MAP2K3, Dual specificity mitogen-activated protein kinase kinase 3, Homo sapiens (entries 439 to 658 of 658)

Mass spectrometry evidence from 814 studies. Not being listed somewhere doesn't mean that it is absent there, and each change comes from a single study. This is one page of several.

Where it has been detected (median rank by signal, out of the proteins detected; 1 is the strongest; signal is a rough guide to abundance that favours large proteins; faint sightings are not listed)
KG-1 cells [no. 3300 of 6000 (1 study)]
umbilical vein endothelial cells [no. 3200 of 5900 (3 studies, 3000 to 3300)]
VCaP cells [no. 3300 of 6300 (2 studies, 3100 to 3600)]
OV81.2 cells [no. 3600 of 7200 (1 study)]
trophectoderm-like cells [no. 3900 of 8600 (1 study)]
DU145 cells [no. 3400 of 6200 (2 studies, 2600 to 4100)]
naive pluripotent stem cells [no. 2800 of 4300 (1 study)]
embryonic stem cells [no. 3900 of 8100 (4 studies, 2200 to 4400)]
HPAF-II cells [no. 3000 of 4900 (1 study)]
HMy2.C1R cells [no. 3800 of 7700 (1 study)]
SaOS-2 cells [no. 3600 of 7000 (1 study)]
RPTEC/TERT1 cells [no. 2700 of 4000 (1 study)]
iPSC-derived cardiomyocytes [no. 3500 of 6500 (3 studies, 3500 to 4100)]
glioma stem cells [no. 3600 of 7000 (3 studies, 2500 to 5100)]
kidney tubulointerstitium [no. 3600 of 6800 (1 study)]
lung microvascular endothelial cells [no. 2900 of 4600 (1 study)]
heart [no. 2900 of 4300 (2 studies, 2800 to 3000)]
OVCAR-3 cells [no. 4100 of 8700 (2 studies, 3500 to 4600)]
NB1 cells [no. 4000 of 8300 (2 studies, 3600 to 4400)]
T-REx-293 cells [no. 3700 of 7100 (2 studies, 3400 to 4000)]
MelJuSo cells [no. 3100 of 5000 (2 studies, 2200 to 4000)]
granulosa cells [no. 3300 of 5700 (1 study)]
fibroblasts (Homo sapiens with Human betaherpesvirus 5) [no. 3600 of 6900 (1 study)]
WaGa cells (Homo sapiens with Merkel cell polyomavirus) [no. 2900 of 4200 (1 study)]
A549-ACE2 cells (Homo sapiens with Severe acute respiratory syndrome coronavirus 2) [no. 3400 of 5700 (3 studies, 2300 to 4400)]
Burkitt lymphoma tumor [no. 3100 of 4900 (1 study)]
tumor [no. 3500 of 6200 (1 study)]
HAP1 cells [no. 3800 of 7200 (8 studies, middle half 3100 to 4300)]
Capan-2 cells [no. 3100 of 4900 (1 study)]
breast tumor [no. 3100 of 4900 (3 studies, 1800 to 3400)]
MEG-01 cells [no. 3900 of 7300 (2 studies, 3600 to 4100)]
GAMG cells [no. 3800 of 7000 (2 studies, 3700 to 3800)]
RCC4 cells [no. 3600 of 6300 (1 study)]
astrocytes (Homo sapiens with Severe acute respiratory syndrome coronavirus 2) [no. 3400 of 5600 (1 study)]
EGI-1 cells [no. 3500 of 5800 (1 study)]
induced pluripotent stem cells [no. 4000 of 7900 (10 studies, middle half 3300 to 4800)]
H4 cells [no. 3300 of 5100 (1 study)]
DAOY cells [no. 3900 of 7000 (1 study)]
HaCaT cells (Homo sapiens with Human alphaherpesvirus 1) [no. 3500 of 5800 (1 study)]
lung tumor [no. 3400 of 5300 (2 studies, 2300 to 4400)]
COR-L24 cells [no. 4300 of 8500 (1 study)]
exocrine pancreas parenchyma [no. 3600 of 5900 (1 study)]
A549 cells (Homo sapiens with Influenza B virus) [no. 3400 of 5300 (1 study)]
OVCAR-8 cells [no. 3600 of 6000 (1 study)]
oral squamous cell carcinoma [no. 3200 of 4600 (1 study)]
K029A cells [no. 3800 of 6600 (1 study)]
SK-OV-3 cells [no. 3300 of 4800 (1 study)]
MCF7 and T47D cells [no. 4100 of 7400 (1 study)]
JeKo-1 cells [no. 3500 of 5500 (1 study)]
TT cells [no. 4400 of 8100 (1 study)]
astrocytes (Homo sapiens with Human immunodeficiency virus 1 with Severe acute respiratory syndrome coronavirus 2) [no. 3600 of 5600 (1 study)]
induced neurons [no. 4300 of 7600 (3 studies, 1800 to 5200)]
synovial membrane [no. 4200 of 7000 (1 study)]
Huh7 cells (Homo sapiens with SARS coronavirus) [no. 4100 of 6500 (1 study)]
NCI-H660 cells [no. 4900 of 9500 (1 study)]
K562 cells [no. 4400 of 7500 (7 studies, 3100 to 5100)]
KBM-7 cells [no. 4400 of 7500 (1 study)]
SKOV3-IP1 cells [no. 4100 of 6300 (1 study)]
pericytes [no. 4200 of 6500 (1 study)]
lentoid bodies [no. 4900 of 8700 (1 study)]
Flp-In 293 cells [no. 4600 of 7700 (1 study)]
white matter [no. 4300 of 6900 (1 study)]
proximal tubular epithelial cells [no. 4300 of 6400 (1 study)]
pericytes (Homo sapiens with Human immunodeficiency virus 1 with Severe acute respiratory syndrome coronavirus 2) [no. 4400 of 6500 (1 study)]
iPSC-derived cardiac cells [no. 4500 of 6800 (1 study)]
SK-N-BE(2) cells [no. 4800 of 7600 (1 study)]
pericytes (Homo sapiens with Severe acute respiratory syndrome coronavirus 2) [no. 4400 of 6500 (1 study)]
KYSE-270 cells [no. 5000 of 8300 (1 study)]
iPSC-derived midbrain progenitor cells [no. 4700 of 6700 (1 study)]
Ewing sarcoma cells [no. 5100 of 7300 (1 study)]
mammary xenograft tumor (Homo sapiens with Mus musculus) [no. 5500 of 8100 (1 study)]

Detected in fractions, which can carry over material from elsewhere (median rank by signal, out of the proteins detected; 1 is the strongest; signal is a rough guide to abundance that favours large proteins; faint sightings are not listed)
neutrophils, cytosol [no. 360 of 1500 (1 study)]
HEK293F cells, sucrose cushion pellet [no. 470 of 2000 (1 study)]
fibroblasts, cytosol [no. 880 of 6100 (1 study)]
fibroblasts, cytosol (Homo sapiens with Murine respirovirus) [no. 900 of 5900 (1 study)]
16HBE14o- cells, microvesicles [no. 760 of 3800 (1 study)]
IMR-90 cells, insoluble fraction [no. 1200 of 7300 (1 study)]
SU-DHL-5 cells, chromatin [no. 1000 of 3400 (1 study)]
MDA-MB-231 cells, nucleus [no. 1300 of 4600 (1 study)]
foreskin fibroblasts, cytoplasm [no. 1500 of 5900 (1 study)]
fibroblasts, organelles (Homo sapiens with Murine respirovirus) [no. 1800 of 6700 (1 study)]
engineered vascular tissue, ECM-enriched extract (guanidine) [no. 2000 of 7800 (1 study)]
fibroblasts, organelles [no. 1900 of 6700 (1 study)]
IMR-90 cells, soluble fraction [no. 2100 of 7100 (1 study)]

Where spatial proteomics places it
nucleus [Flp-In 293 cells]
cytosol [SGBS adipocytes, SGBS preadipocytes]
cytoplasm [liver]

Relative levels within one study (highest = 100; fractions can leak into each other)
pleura cancer cell lines 100, thyroid cancer cells 63, large intestine cancer cell lines 62, stomach cancer cell lines 58, down to bone cancer cell lines 22
BT-20 cells 100, SUM149PT cells 87, HCC1419 cells 58, HCC1143 cells 52, down to T47D cells 41
RKO cells 100, HT-29 cells 55, induced pluripotent stem cells 40
foreskin fibroblasts 100, embryoid bodies 50, embryonic stem cells 43
foreskin fibroblasts 100, embryonic stem cells 41, embryoid bodies 41
SIG-M5 cells 100, HL-60 cells 81, OCI-AML3 cells 77, HEL92.1.7 cells 74, down to KG-1a cells 7
A375 cells 100, SH-4 cells 94, SK-MEL-3 cells 86, G-361 cells 44, down to SK-MEL-1 cells 36
COG-LL-402h cells 100, MN-60 cells 100, MHH-CALL-3 cells 77, COG-LL-355h cells 73, down to DND-41 cells 25
SU.86.86 cells 100, COR-L24 cells 55, TT cells 52, KYSE-270 cells 32
CAL-33 cells 100, HEK293T cells 70, SK-N-AS cells 45, Jurkat cells 35
U2OS cells 100, HCT116 cells 99, RPE1 cells 74, HEK293T cells 57
HLF cells 100, HLE cells 66, SNU-182 cells 47, HuH-1 cells 38, down to Huh7 cells 7
SK-MEL-2 cells 100, NCI-H1975 cells 74, NCI-H2030 cells 66, BLM cells 58, down to K562 cells 11
PANC-1 cells 100, AsPC-1 cells 98, MIA PaCa-2 cells 72, Panc 10.05 cells 66, down to HPAC cells 47
RKO cells 100, LNCaP cells 54, A549 cells 51, MCF7 cells 49, down to GAMG cells 9
HLF cells 100, HLE cells 67, SNU-182 cells 47, PH5CM-LTb1 cells 42, down to Huh7 cells 7
NCI-H23 cells culture medium 100, NCI-H1975 cells culture medium 38, NCI-H1437 cells culture medium 29
GIN31 cells membranes 100, GIN8 cells membranes 48, astrocytes membranes 38, GIN28 cells membranes 36
reticulocytes 100, bone marrow reticulocytes 85, red blood cells 6
NOMO-1 cells 100, MOLM-16 cells 52, K562 cells 19

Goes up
dBET6-resistant vs parental, in human A1847 ovarian cancer cells: 4.1x (n=4)
thalidomide-degrader-resistant vs parental, in human A1847 ovarian cancer cells: 3.2x (n=4)
SARS-CoV-2 infection (24 h) vs uninfected, in human A549-ACE2 cells: 1.3x (n=2)
osteogenic induction for 14 days vs growth medium (day 0), control shRNA cells, in human ASC/TERT1 adipose-derived mesenchymal stem cells carrying a control shRNA vector: 1.6x (n=3)
SARS-CoV-2 infection (24 h) vs mock, in human Calu-3 cells: 1.9x (n=3)
primary colorectal cancer tumour vs normal colon tissue, in formalin-fixed paraffin-embedded tissue from colorectal cancer patients: 1.9x (n=16)
colorectal adenocarcinoma vs matched benign colonic mucosa, in colorectal adenocarcinoma tissue of colorectal cancer patients vs colonic mucosa of colorectal cancer patients: 2.1x (n=15)
late basophilic stage vs proerythroblast/early basophilic stage, in FACS-sorted erythroid cells from in vitro differentiation of human CD34+ hematopoietic stem and progenitor cells: 1.6x (n=4)
polychromatophilic stage vs late basophilic stage, in FACS-sorted erythroid cells from in vitro differentiation of human CD34+ hematopoietic stem and progenitor cells: 1.6x (n=4)
orthochromatic stage vs polychromatophilic stage, in FACS-sorted erythroid cells from in vitro differentiation of human CD34+ hematopoietic stem and progenitor cells: 2.4x (n=4)
5 µM FRB44 vs untreated, in patient-derived GNS166 glioma stem cells cultured as adherent neural stem cell cultures: 1.7x (n=4)
5 µM FRB56 vs untreated, in patient-derived GNS166 glioma stem cells cultured as adherent neural stem cell cultures: 2.3x (n=4)
BRG1 knockout after 8 months vs early time point, in human HCT116 colorectal cancer cells: 1.5x (n=2)
hypoxia (1% O2, 1 week) vs normoxia (21% O2), in human HEK293 wild-type cells: 1.8x (n=3)
OX40L overexpression vs wild type, in human HEK293T cells: 1.6x (n=4)
day 11 vs day 7 of culture, in human hematopoietic stem cells cultured ex vivo: 2.4x (n=4)
HNF4A SUMO consensus motif mutant (K365R, D367A) vs wild type, at day 9, in hepatic progenitor cells (day 9 of differentiation) derived from human embryonic stem cells: 1.6x (n=4)
elesclomol with CuCl2 vs vehicle (DMSO), in human HT-1080 fibrosarcoma cells: 1.4x (n=3)
ionizing radiation-induced senescence vs proliferating cells, in human hTERT RPE-1 retinal pigment epithelial cells: 1.8x (n=4)
day 2 vs day 0 of neuronal differentiation, in H9 human embryonic stem cells differentiating into induced neurons by NGN2 induction: 1.4x (n=2)
LPS (24 h) vs unstimulated, in human iPSC-derived macrophages (KOLF2 line) differentiated in culture: 1.9x (n=3)
day 3 of neuronal differentiation vs undifferentiated iPSCs, in human KOLF2.1J iPSCs differentiated into neurons in culture: 1.6x (n=5)
H1N1 (MOI 5, 5 days) vs mock infection, in human iPSC-derived (KOLF2.1J) neurons differentiated for 21 days: 1.6x (n=3)
day 4 of differentiation vs day 0 iPSCs, in human Ff-I01 iPSCs differentiated into hepatocyte-like cells in 2D culture: 3.3x (n=2)
LNCaP prostate cancer cells vs benign RWPE-1 cells, both in MEM, in human LNCaP prostate cancer cells vs human RWPE-1 benign prostate epithelial cells: 1.8x (n=3)
transformed M1B26 cells vs MCF10A cells, in FACS-sorted green-labelled human M1B26 cells (transformed MCF10A derivative) vs FACS-sorted red-labelled human MCF10A breast epithelial cells: 1.7x (n=5)
FGF2 (24 h) vs control, in human MCF-7 breast cancer cells: 2.1x (n=3)
FGF4 (24 h) vs control, in human MCF-7 breast cancer cells: 2.1x (n=3)
MDA-MB-231 triple-negative breast cancer cells vs non-tumorigenic MCF-10A cells, in human MDA-MB-231 breast cancer cells vs human MCF-10A breast epithelial cells: 1.9x (n=9)
doxycycline-induced EWSR1-FLI1 knockdown vs untreated, in human MHH-ES-1 Ewing sarcoma cells with doxycycline-inducible EWSR1-FLI1 shRNA: 1.9x (n=3)
CAF-induced MDSC vs immature dendritic cells, in monocyte-derived myeloid cells from healthy human blood donors: 1.6x (n=3)
12 h after enzymatic dissociation vs undissociated monolayer, in human induced pluripotent stem cell-derived retinal pigment epithelium monolayers: 2.3x (n=3)
48 h after enzymatic dissociation vs undissociated monolayer, in human induced pluripotent stem cell-derived retinal pigment epithelium monolayers: 1.6x (n=3)
palbociclib alone (enlarged) vs palbociclib plus Torin1 for 6 days, in human RPE1 cells arrested in G1 with palbociclib: 1.6x (n=3)
enlarged cells vs contact-inhibited cells, both in palbociclib for 6 days, in human RPE1 cells arrested in G1 with palbociclib: 1.4x (n=3)
7 days after wounding vs 1 day after wounding, in full-thickness skin biopsies from leg wounds of healthy older adults: 1.5x (n=14)
periprosthetic joint infection vs non-infectious arthroplasty failure, in sonicate fluid from arthroplasty components removed at revision surgery from people: 8.2x (n=24)
chronic vs acute stimulation at day 8, in in vitro stimulated primary human T cells: 1.7x (n=3)
reconditioning with whole blood vs decellularized, in tissue-engineered human veins: 1.3x (n=15)
TA shRNA knockdown vs no knockdown, both with doxycycline for 9 days, in human WaGa Merkel cell carcinoma cells: 2x (n=3)

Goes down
EBV infection (2 days) vs uninfected, in primary B cells isolated from human peripheral blood and cultured: 2x (n=3)
EBV infection (4 days) vs uninfected, in primary B cells isolated from human peripheral blood and cultured: 3.6x (n=3)
EBV infection (7 days) vs uninfected, in primary B cells isolated from human peripheral blood and cultured: 3.5x (n=3)
EBV infection (14 days) vs uninfected, in primary B cells isolated from human peripheral blood and cultured: 3x (n=3)
EBV infection (28 days) vs uninfected, in primary B cells isolated from human peripheral blood and cultured: 3x (n=3)
TWS119 (7 µmol/L) vs DMSO, in chronically stimulated human primary CD8+ T cells expanded in culture: 1.6x (n=3)
96 h after BCR stimulation vs before stimulation, in primary chronic lymphocytic leukemia B cells from peripheral blood of patients, cultured ex vivo: 2x (n=6)
conversion into adipocyte-like cells vs non-converted fibroblasts, in normal human dermal fibroblasts cultured in vitro: 1.8x (n=6)
chronic heat stress 39 °C for 4 days vs 37 °C, Hsp90α knockout, in human HEK293T cells: 1.8x (n=3)
HCMV infection (72 h) vs mock, in ZAP knockout cells, in human HFF-1 foreskin fibroblasts: 1.7x (n=4)
DMAG-17 (3 days) vs untreated, in proliferative early-passage human IMR90 lung fibroblasts: 1.9x (n=3)
serum starvation (0.01% FBS, 1 day) vs complete medium, in proliferative early-passage human IMR90 lung fibroblasts: 1.7x (n=3)
iPSC 201B7 vs parental dermal fibroblasts, in human induced pluripotent stem cells 201B7 vs human dermal fibroblasts HDF1388 in culture: 9x (n=3)
day 10 of neuronal differentiation vs undifferentiated iPSCs, in human KOLF2.1J iPSCs differentiated into neurons in culture: 2x (n=5)
day 14 of neuronal differentiation vs undifferentiated iPSCs, in human KOLF2.1J iPSCs differentiated into neurons in culture: 2.6x (n=5)
day 21 of neuronal differentiation vs undifferentiated iPSCs, in human KOLF2.1J iPSCs differentiated into neurons in culture: 2.6x (n=5)
day 28 of neuronal differentiation vs undifferentiated iPSCs, in human KOLF2.1J iPSCs differentiated into neurons in culture: 3.2x (n=5)
day 17 of differentiation vs day 0 iPSCs, in human Ff-I01 iPSCs differentiated into hepatocyte-like cells in 2D culture: 1.8x (n=2)
day 15 of differentiation vs day 0, wild type, in human LUHMES cells differentiated towards neurons in culture: 2.1x (n=3)
M1 macrophages vs monocytes, in monocyte-derived myeloid cells from healthy human blood donors vs monocytes from healthy human blood donors: 2.3x (n=3)
M2 macrophages vs monocytes, in monocyte-derived myeloid cells from healthy human blood donors vs monocytes from healthy human blood donors: 2x (n=3)
TGF-β1 (10 days) vs untreated, in human MCF10A cells: 1.5x (n=2)
STARD7 shRNA knockdown vs control shRNA, in human MCF7 breast cancer cells: 2.1x (n=3)
palbociclib (7 days) vs DMSO, in serum-free culture medium of human MDA-MB-231 breast cancer cells: 1.4x (n=3)
RMC-7977 (168 h) vs DMSO, in human PANC-1 pancreatic cancer cells: 2.1x (n=3)
sotorasib (5 days) vs DMSO, in human pancreatic ductal adenocarcinoma cells: 1.5x (n=3)
500 nM brequinar (7 days) vs DMSO, in human PaTu-8902 pancreatic cancer cells: 1.4x (n=3)
erythrocytes vs circulating reticulocytes, in human erythrocytes isolated from peripheral blood vs human circulating reticulocytes isolated from peripheral blood: 17x (n=4)
ELX/TEZ/IVA treatment vs baseline before treatment, in sputum of people with cystic fibrosis: 1.6x (n=23)
H2O2 (60 min) vs untreated, in chromatin fraction of human U2OS cells: 1.6x (n=4)

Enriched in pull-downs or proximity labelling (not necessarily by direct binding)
StcE E447D pull-down vs unenriched lysate, in StcE E447D mucin pull-downs from human Capan-2 pancreatic cancer cell lysate vs human Capan-2 pancreatic cancer cell lysate: 13x (n=3)
nanoparticle set B enrichment vs no nanoparticles, in human cerebrospinal fluid peptides in the flow-through of mixed-mode anion exchange glycopeptide enrichment: quantified only in Nanoparticle B (n=2)
TCL1A antibody pull-down vs IgG isotype control, in immunoprecipitates from human chronic lymphocytic leukemia cells vs immunoprecipitates from human B-cell lysates: quantified only in CLL TCL1A IP (n=3)
EdU-biotin nascent DNA pull-down vs no biotin-azide control, in nascent DNA iPOND pull-downs from human HCT116 cells: quantified only in untreated (n=3)
GFP-METTL9 pull-down vs GFP alone, in GFP-Trap pull-downs from human HEK-293 T-REx Flp-In cells: 4.3x (n=3)
TwinStrep-AMPK alpha1 pull-down vs vector control pull-down, in Strep affinity pull-downs from human HEK293T cells: 14x (n=3)
SFB-FAM134B pull-down vs SFB-empty pull-down, both with non-targeting siRNA, in pull-downs of SFB-tagged proteins from human HEK293T cells: 2.8x (n=3)
Af1521 beads vs empty beads, with wild-type PARP14 expressed, in Af1521 macrodomain pull-downs from human HEK293T cells expressing YFP-PARP14 vs empty control-bead pull-downs from human HEK293T cells expressing YFP-PARP14: 2.3x (n=5, technical repeats)
Af1521 beads vs empty beads, with macrodomain 1 mutant PARP14 expressed, in Af1521 macrodomain pull-downs from human HEK293T cells expressing YFP-PARP14 vs empty control-bead pull-downs from human HEK293T cells expressing YFP-PARP14: 2.7x (n=5, technical repeats)
EV RNA-tagged pull-down vs control, 1 h co-incubation, in RNA-binding protein pull-downs from human Jurkat T cells co-incubated with EVs from RBE cells: 2.4x (n=3)
EV RNA-tagged pull-down vs control, 3 h co-incubation, in RNA-binding protein pull-downs from human Jurkat T cells co-incubated with EVs from RBE cells: 8.3x (n=3)
EV RNA-tagged pull-down vs control, 5 h co-incubation, in RNA-binding protein pull-downs from human Jurkat T cells co-incubated with EVs from RBE cells: 4.3x (n=3)
NEK5-BioID pull-down vs empty-vector BioID, in streptavidin pull-downs of biotinylated proteins from human MCF-10A breast epithelial cells stably expressing BioID fusions: quantified only in NEK5-BioID (n=3)
STAT1-TurboID vs TurboID-GFP, no IFN-α2, in streptavidin pull-downs of biotinylated proteins from human MRC-5/hTERT lung fibroblasts expressing TurboID fusions: 3x (n=3)
STAT1-TurboID vs TurboID-GFP, both with IFN-α2 for 20 min, in streptavidin pull-downs of biotinylated proteins from human MRC-5/hTERT lung fibroblasts expressing TurboID fusions: 4.4x (n=3)
STAT2-TurboID vs TurboID-GFP, both with IFN-α2 for 20 min, in streptavidin pull-downs of biotinylated proteins from human MRC-5/hTERT lung fibroblasts expressing TurboID fusions: 2.8x (n=3)
1 µM XO44 probe vs no probe (DMSO only), in XO44 probe pull-downs from human MV4-11 cells: 3.6x (n=2)
probe 2 vs Navtemadlin alone without probe, in streptavidin-enriched proteins from human SJSA-1 cells photo-crosslinked with clickable probes: quantified only in Probe 2 (n=4)
GFP-FAM111A wild type with doxycycline vs no doxycycline, in GFP-Trap pull-downs from human U2OS cells with doxycycline-inducible GFP-FAM111 constructs: quantified only in FAM111A WT (n=3)

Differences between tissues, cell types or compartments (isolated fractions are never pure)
CAF secretome vs colorectal cancer cell secretome, in Homo sapiens culture medium: 1.3x higher (n=9)
nucleus vs cytosol, resting cells, in Homo sapiens CD4+ T cells: 3.5x lower (n=3)
membrane/organelle fraction vs cytosol, resting cells, in Homo sapiens CD4+ T cells: 2.9x lower (n=3)
CD8+ T cells vs B cells, in Homo sapiens: 2.2x lower (n=4)
fibroblasts vs iPSCs, in Homo sapiens: 1.7x higher (n=3)
foreskin fibroblasts vs H9 embryonic stem cells, in Homo sapiens: 2.3x higher (n=3)
foreskin fibroblasts vs HS980 embryonic stem cells, in Homo sapiens: 2.4x higher (n=3)
immortalized HCMEC/D3 cells vs primary HBMVEC, in Homo sapiens: 1.9x higher (n=3)
HCT116 vs HCT15 cells, both with BSA vehicle, in Homo sapiens: 2.7x higher (n=6)
nuclear fraction vs cytoplasmic fraction, in Homo sapiens HEK293F cells: 3.1x lower (n=4)
HLE cells vs PH5CH hepatocytes, in Homo sapiens: 2.2x higher (n=3)
HT-29 cells vs iPSCs, in Homo sapiens: 1.4x higher (n=3)
HUVECs vs iPSCs, in Homo sapiens: 1.9x higher (n=3)
low-density vs normal-density neutrophils, both after surgery, in Homo sapiens: 4.3x lower (n=4)
MoVes vs small EVs, in extracellular vesicles from human MDA-MB-231 breast cancer cells: 1.7x lower (n=3)
monocytes vs CD8+ T cells, in Homo sapiens: 1.6x higher (n=4)
ductal organoids vs exocrine tissue, in Homo sapiens: 4.5x higher (n=2)
PC3 vs 22RV1 cells, both vehicle controls in full medium, in Homo sapiens: 3.5x higher (n=2)
RKO cells vs iPSCs, in Homo sapiens: 2.5x higher (n=3)

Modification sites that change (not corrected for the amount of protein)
K105 acetylation (P46734): HDAC3 knockout with catalytically inactive HDAC3 vs wild type, in human HAP1 cells: 1.4x lower (n=3)
S3 phosphorylation (P46734): 10% serum (10 min) vs untreated, in human cardiac myocytes (HCM) in culture: 2x lower (n=4)
S3 phosphorylation (P46734): LB-100 (4 µM, 12 h) vs untreated, in human SW-480 colorectal adenocarcinoma cells: 3.6x higher (n=4)
T39 phosphorylation (P46734): 30 min anti-IgM stimulation vs unstimulated, both with DMSO solvent, in human BL-2 Burkitt lymphoma cells: 1.7x lower (n=2)
T39 phosphorylation (P46734): LB-100 (4 µM, 12 h) vs untreated, in human SW-480 colorectal adenocarcinoma cells: 4.2x higher (n=4)